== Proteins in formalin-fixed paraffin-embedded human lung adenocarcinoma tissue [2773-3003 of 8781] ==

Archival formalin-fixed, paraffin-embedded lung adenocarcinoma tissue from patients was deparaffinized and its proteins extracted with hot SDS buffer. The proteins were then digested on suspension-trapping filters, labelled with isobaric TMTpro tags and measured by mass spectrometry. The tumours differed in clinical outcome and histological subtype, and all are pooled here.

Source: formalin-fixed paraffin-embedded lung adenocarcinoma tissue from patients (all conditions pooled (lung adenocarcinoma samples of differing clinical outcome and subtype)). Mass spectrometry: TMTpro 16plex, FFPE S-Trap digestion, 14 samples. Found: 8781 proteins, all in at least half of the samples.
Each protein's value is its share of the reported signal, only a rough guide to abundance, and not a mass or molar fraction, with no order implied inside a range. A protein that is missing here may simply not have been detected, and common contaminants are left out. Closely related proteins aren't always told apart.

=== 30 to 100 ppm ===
- ACAP2, Arf-GAP with coiled-coil, ANK repeat and PH domain-containing protein 2 [Q15057]
- ACBD5, Acyl-CoA-binding domain-containing protein 5 [Q5T8D3]
- ACP1, Low molecular weight phosphotyrosine protein phosphatase [P24666]
- ADI1, Acireductone dioxygenase [Q9BV57]
- AKAP1, A-kinase anchor protein 1, mitochondrial [Q92667]
- AP2S1, AP-2 complex subunit sigma [P53680]
- APAF1, Apoptotic protease-activating factor 1 [O14727]
- APBB1IP, Amyloid beta A4 precursor protein-binding family B member 1-interacting protein [Q7Z5R6]
- APOBEC3G, DNA dC->dU-editing enzyme APOBEC-3G [Q9HC16]
- APOOL, MICOS complex subunit MIC27 [Q6UXV4]
- APP, Amyloid-beta precursor protein [P05067]
- ARHGAP12, Rho GTPase-activating protein 12 [Q8IWW6]
- ARHGEF16, Rho guanine nucleotide exchange factor 16 [Q5VV41]
- ARL2, ADP-ribosylation factor-like protein 2 [P36404]
- ARL8A, ADP-ribosylation factor-like protein 8A [Q96BM9]
- ASCC1, Activating signal cointegrator 1 complex subunit 1 [Q8N9N2]
- ATM, Serine-protein kinase ATM [Q13315]
- ATP1B3, Sodium/potassium-transporting ATPase subunit beta-3 [P54709]
- ATP5ME, ATP synthase F(0) complex subunit e, mitochondrial [P56385]
- ATRX, Transcriptional regulator ATRX [P46100]
- ATXN2, Ataxin-2 [Q99700]
- AUH, Methylglutaconyl-CoA hydratase, mitochondrial [Q13825]
- AUP1, Lipid droplet-regulating VLDL assembly factor AUP1 [Q9Y679]
- AVL9, Late secretory pathway protein AVL9 homolog [Q8NBF6]
- B3GAT3, Galactosylgalactosylxylosylprotein 3-beta-glucuronosyltransferase 3 [O94766]
- BAG5, BAG family molecular chaperone regulator 5 [Q9UL15]
- BAZ1A, Bromodomain adjacent to zinc finger domain protein 1A [Q9NRL2]
- BPGM, Bisphosphoglycerate mutase [P07738]
- C2CD5, C2 domain-containing protein 5 [Q86YS7]
- C4A, Complement C4-A [P0C0L4]
- CAMSAP3, Calmodulin-regulated spectrin-associated protein 3 [Q9P1Y5]
- CARHSP1, Calcium-regulated heat-stable protein 1 [Q9Y2V2]
- CAVIN2, Caveolae-associated protein 2 [O95810]
- CBX1, Chromobox protein homolog 1 [P83916]
- CCDC9, Coiled-coil domain-containing protein 9 [Q9Y3X0]
- CD109, CD109 antigen [Q6YHK3]
- CD2BP2, CD2 antigen cytoplasmic tail-binding protein 2 [O95400]
- CD47, Leukocyte surface antigen CD47 [Q08722]
- CD59, CD59 glycoprotein [P13987]
- CDK5, Cyclin-dependent kinase 5 [Q00535]
- CFL2, Cofilin-2 [Q9Y281]
- CHD1L, Chromodomain-helicase-DNA-binding protein 1-like [Q86WJ1]
- CHDH, Choline dehydrogenase, mitochondrial [Q8NE62]
- CHORDC1, Cysteine and histidine-rich domain-containing protein 1 [Q9UHD1]
- CLIC3, Chloride intracellular channel protein 3 [O95833]
- CNTN1, Contactin-1 [Q12860]
- COA3, Cytochrome c oxidase assembly factor 3 homolog, mitochondrial [Q9Y2R0]
- COMMD4, COMM domain-containing protein 4 [Q9H0A8]
- CTDP1, RNA polymerase II subunit A C-terminal domain phosphatase [Q9Y5B0]
- CUL4A, Cullin-4A [Q13619]
- CYB5A, Cytochrome b5 [P00167]
- DAB2, Disabled homolog 2 [P98082]
- DAD1, Dolichyl-diphosphooligosaccharide--protein glycosyltransferase subunit DAD1 [P61803]
- DCAF1, DDB1- and CUL4-associated factor 1 [Q9Y4B6]
- DCAF7, DDB1- and CUL4-associated factor 7 [P61962]
- DCUN1D5, DCN1-like protein 5 [Q9BTE7]
- DENND10, DENN domain-containing protein 10 [Q8TCE6]
- DERL1, Derlin-1 [Q9BUN8]
- DHCR7, 7-dehydrocholesterol reductase [Q9UBM7]
- DHRS7B, Dehydrogenase/reductase SDR family member 7B [Q6IAN0]
- DICER1, Endoribonuclease Dicer [Q9UPY3]
- DIMT1, Dimethyladenosine transferase [Q9UNQ2]
- DOCK10, Dedicator of cytokinesis protein 10 [Q96BY6]
- DOCK11, Dedicator of cytokinesis protein 11 [Q5JSL3]
- DOP1B, Protein DOP1B [Q9Y3R5]
- DPYSL4, Dihydropyrimidinase-related protein 4 [O14531]
- EEFSEC, Selenocysteine-specific elongation factor [P57772]
- ELP2, Elongator complex protein 2 [Q6IA86]
- EPB41L5, Band 4.1-like protein 5 [Q9HCM4]
- ERAP2, Endoplasmic reticulum aminopeptidase 2 [Q6P179]
- F12, Coagulation factor XII [P00748]
- F9, Coagulation factor IX [P00740]
- FAM98B, Protein FAM98B [Q52LJ0]
- FAP, Prolyl endopeptidase FAP [Q12884]
- FBXO2, F-box only protein 2 [Q9UK22]
- FNDC3B, Fibronectin type III domain-containing protein 3B [Q53EP0]
- GGA1, ADP-ribosylation factor-binding protein GGA1 [Q9UJY5]
- GNL3, Guanine nucleotide-binding protein-like 3 [Q9BVP2]
- GNPNAT1, Glucosamine 6-phosphate N-acetyltransferase [Q96EK6]
- GPT2, Alanine aminotransferase 2 [Q8TD30]
- GRWD1, Glutamate-rich WD repeat-containing protein 1 [Q9BQ67]
- GTF2F1, General transcription factor IIF subunit 1 [P35269]
- GTF3C2, General transcription factor 3C polypeptide 2 [Q8WUA4]
- GTF3C3, General transcription factor 3C polypeptide 3 [Q9Y5Q9]
- GTF3C4, General transcription factor 3C polypeptide 4 [Q9UKN8]
- GTPBP1, GTP-binding protein 1 [O00178]
- HDHD5, Haloacid dehalogenase-like hydrolase domain-containing 5 [Q9BXW7]
- HEATR5A, HEAT repeat-containing protein 5A [Q86XA9]
- HECTD3, E3 ubiquitin-protein ligase HECTD3 [Q5T447]
- HGD, Homogentisate 1,2-dioxygenase [Q93099]
- HMGCS1, Hydroxymethylglutaryl-CoA synthase, cytoplasmic [Q01581]
- IDI1, Isopentenyl-diphosphate Delta-isomerase 1 [Q13907]
- IGHV5-51, Immunoglobulin heavy variable 5-51 [A0A0C4DH38]
- IGSF8, Immunoglobulin superfamily member 8 [Q969P0]
- IRF3, Interferon regulatory factor 3 [Q14653]
- ITGB5, Integrin beta-5 [P18084]
- ITPRID2, Protein ITPRID2 [P28290]
- JPT1, Jupiter microtubule associated homolog 1 [Q9UK76]
- KLC4, Kinesin light chain 4 [Q9NSK0]
- KLK14, Kallikrein-14 [Q9P0G3]
- KPNA1, Importin subunit alpha-5 [P52294]
- KPNA6, Importin subunit alpha-7 [O60684]
- KRR1, KRR1 small subunit processome component homolog [Q13601]
- L2HGDH, L-2-hydroxyglutarate dehydrogenase, mitochondrial [Q9H9P8]
- LAMA2, Laminin subunit alpha-2 [P24043]
- LCLAT1, Lysocardiolipin acyltransferase 1 [Q6UWP7]
- LIG1, DNA ligase 1 [P18858]
- LIPA, Lysosomal acid lipase/cholesteryl ester hydrolase [P38571]
- LLGL1, Lethal(2) giant larvae protein homolog 1 [Q15334]
- LSM7, U6 snRNA-associated Sm-like protein LSm7 [Q9UK45]
- MAD1L1, Mitotic spindle assembly checkpoint protein MAD1 [Q9Y6D9]
- MAN1B1, Endoplasmic reticulum mannosyl-oligosaccharide 1,2-alpha-mannosidase [Q9UKM7]
- MAVS, Mitochondrial antiviral-signaling protein [Q7Z434]
- MCAT, Malonyl-CoA-acyl carrier protein transacylase, mitochondrial [Q8IVS2]
- MCMBP, Mini-chromosome maintenance complex-binding protein [Q9BTE3]
- MDC1, Mediator of DNA damage checkpoint protein 1 [Q14676]
- METTL3, N(6)-adenosine-methyltransferase catalytic subunit METTL3 [Q86U44]
- MFAP1, Microfibrillar-associated protein 1 [P55081]
- MICU1, Calcium uptake protein 1, mitochondrial [Q9BPX6]
- MIX23, Protein MIX23 [Q4VC31]
- MOB1B, MOB kinase activator 1B [Q7L9L4]
- MPG, DNA-3-methyladenine glycosylase [P29372]
- MRPL12, Large ribosomal subunit protein bL12m [P52815]
- MRPL21, Large ribosomal subunit protein bL21m [Q7Z2W9]
- MRPL49, Large ribosomal subunit protein mL49 [Q13405]
- MRPS35, Small ribosomal subunit protein mS35 [P82673]
- MTHFD2, Bifunctional methylenetetrahydrofolate dehydrogenase/cyclohydrolase, mitochondrial [P13995]
- MTPAP, Poly(A) RNA polymerase, mitochondrial [Q9NVV4]
- MTX1, Metaxin-1 [Q13505]
- MYO1E, Unconventional myosin-Ie [Q12965]
- NARS2, Asparaginyl-tRNA synthetase [Q96I59]
- NBN, Nibrin [O60934]
- NDUFA10, NADH dehydrogenase [ubiquinone] 1 alpha subcomplex subunit 10, mitochondrial [O95299]
- NDUFA2, NADH dehydrogenase [ubiquinone] 1 alpha subcomplex subunit 2 [O43678]
- NDUFA5, NADH dehydrogenase [ubiquinone] 1 alpha subcomplex subunit 5 [Q16718]
- NDUFB7, NADH dehydrogenase [ubiquinone] 1 beta subcomplex subunit 7 [P17568]
- NELFB, Negative elongation factor B [Q8WX92]
- NFKB2, Nuclear factor NF-kappa-B p100 subunit [Q00653]
- NT5C, 5'(3')-deoxyribonucleotidase, cytosolic type [Q8TCD5]
- NT5C3A, Cytosolic 5'-nucleotidase 3A [Q9H0P0]
- NT5DC2, 5'-nucleotidase domain-containing protein 2 [Q9H857]
- NUB1, NEDD8 ultimate buster 1 [Q9Y5A7]
- NUDCD3, NudC domain-containing protein 3 [Q8IVD9]
- NUDT16, U8 snoRNA-decapping enzyme [Q96DE0]
- NUP50, Nuclear pore complex protein Nup50 [Q9UKX7]
- ODR4, Protein odr-4 homolog [Q5SWX8]
- OLFM4, Olfactomedin-4 [Q6UX06]
- PARP10, Protein mono-ADP-ribosyltransferase PARP10 [Q53GL7]
- PBRM1, Protein polybromo-1 [Q86U86]
- PCM1, Pericentriolar material 1 protein [Q15154]
- PDK1, [Pyruvate dehydrogenase (acetyl-transferring)] kinase isozyme 1, mitochondrial [Q15118]
- PDK3, [Pyruvate dehydrogenase (acetyl-transferring)] kinase isozyme 3, mitochondrial [Q15120]
- PDPK1, 3-phosphoinositide-dependent protein kinase 1 [O15530]
- PFN2, Profilin-2 [P35080]
- PIR, Pirin [O00625]
- PKP2, Plakophilin-2 [Q99959]
- PLBD1, Phospholipase B-like 1 [Q6P4A8]
- PLEKHO2, Pleckstrin homology domain-containing family O member 2 [Q8TD55]
- PLGRKT, Plasminogen receptor (KT) [Q9HBL7]
- PPIG, Peptidyl-prolyl cis-trans isomerase G [Q13427]
- PPIL3, Peptidyl-prolyl cis-trans isomerase-like 3 [Q9H2H8]
- PPM1A, Protein phosphatase 1A [P35813]
- PPP2R5E, Serine/threonine-protein phosphatase 2A 56 kDa regulatory subunit epsilon isoform [Q16537]
- PPP4R3A, Serine/threonine-protein phosphatase 4 regulatory subunit 3A [Q6IN85]
- PPP6R1, Serine/threonine-protein phosphatase 6 regulatory subunit 1 [Q9UPN7]
- PROS1, Vitamin K-dependent protein S [P07225]
- PRPSAP1, Phosphoribosyl pyrophosphate synthase-associated protein 1 [Q14558]
- PTGR2, Prostaglandin reductase 2 [Q8N8N7]
- PTK2B, Protein-tyrosine kinase 2-beta [Q14289]
- QSOX2, Sulfhydryl oxidase 2 [Q6ZRP7]
- RAB35, Ras-related protein Rab-35 [Q15286]
- RAB5A, Ras-related protein Rab-5A [P20339]
- RABEP1, Rab GTPase-binding effector protein 1 [Q15276]
- RABEP2, Rab GTPase-binding effector protein 2 [Q9H5N1]
- RABGAP1, Rab GTPase-activating protein 1 [Q9Y3P9]
- RALB, Ras-related protein Ral-B [P11234]
- RALGAPA1, Ral GTPase-activating protein subunit alpha-1 [Q6GYQ0]
- RAP1A, Ras-related protein Rap-1A [P62834]
- RARS1, Arginine--tRNA ligase, cytoplasmic [P54136]
- RBBP5, Retinoblastoma-binding protein 5 [Q15291]
- RER1, Protein RER1 [O15258]
- RRP1, Ribosomal RNA processing protein 1 homolog A [P56182]
- S100A16, Protein S100-A16 [Q96FQ6]
- SCIN, Scinderin [Q9Y6U3]
- SCO1, Protein SCO1 homolog, mitochondrial [O75880]
- SCYL2, SCY1-like protein 2 [Q6P3W7]
- SEC24B, Protein transport protein Sec24B [O95487]
- SELENOF, Selenoprotein F [O60613]
- SEPHS2, Selenide, water dikinase 2 [Q99611]
- SETD7, Histone-lysine N-methyltransferase SETD7 [Q8WTS6]
- SIGLEC1, Sialoadhesin [Q9BZZ2]
- SIL1, Nucleotide exchange factor SIL1 [Q9H173]
- SLC1A5, Neutral amino acid transporter B(0) [Q15758]
- SLC38A10, Solute carrier family 38 member 10 [Q9HBR0]
- SMPDL3B, Acid sphingomyelinase-like phosphodiesterase 3b [Q92485]
- SPATA20, Spermatogenesis-associated protein 20 [Q8TB22]
- SPCS3, Signal peptidase complex subunit 3 [P61009]
- SRPK1, SRSF protein kinase 1 [Q96SB4]
- STBD1, Starch-binding domain-containing protein 1 [O95210]
- STK24, Serine/threonine-protein kinase 24 [Q9Y6E0]
- STX3, Syntaxin-3 [Q13277]
- STX5, Syntaxin-5 [Q13190]
- SULT1A1, Sulfotransferase 1A1 [P50225]
- TACO1, Translational activator of cytochrome c oxidase 1 [Q9BSH4]
- TATDN1, Deoxyribonuclease TATDN1 [Q6P1N9]
- TGFBRAP1, Transforming growth factor-beta receptor-associated protein 1 [Q8WUH2]
- THEMIS2, Protein THEMIS2 [Q5TEJ8]
- THOC3, THO complex subunit 3 [Q96J01]
- TIA1, Cytotoxic granule associated RNA binding protein TIA1 [P31483]
- TMA7, Translation machinery-associated protein 7 [Q9Y2S6]
- TMED8, Protein TMED8 [Q6PL24]
- TRAPPC6B, Trafficking protein particle complex subunit 6B [Q86SZ2]
- TRIM2, Tripartite motif-containing protein 2 [Q9C040]
- TRIM21, E3 ubiquitin-protein ligase TRIM21 [P19474]
- TSR1, Pre-rRNA-processing protein TSR1 homolog [Q2NL82]
- TSTD1, Thiosulfate:glutathione sulfurtransferase [Q8NFU3]
- UBE4B, Ubiquitin conjugation factor E4 B [O95155]
- UBR1, E3 ubiquitin-protein ligase UBR1 [Q8IWV7]
- UNC13D, Protein unc-13 homolog D [Q70J99]
- UPP1, Uridine phosphorylase 1 [Q16831]
- UROD, Uroporphyrinogen decarboxylase [P06132]
- VCPIP1, Deubiquitinating protein VCPIP1 [Q96JH7]
- VPS11, Vacuolar protein sorting-associated protein 11 homolog [Q9H270]
- VPS50, Syndetin [Q96JG6]
- WASL, Actin nucleation-promoting factor WASL [O00401]
- WDR26, WD repeat-containing protein 26 [Q9H7D7]
- WDR5, WD repeat-containing protein 5 [P61964]
- WDR91, WD repeat-containing protein 91 [A4D1P6]
- XPO4, Exportin-4 [Q9C0E2]
- ZFPL1, Zinc finger protein-like 1 [O95159]
- ZPR1, Zinc finger protein ZPR1 [O75312]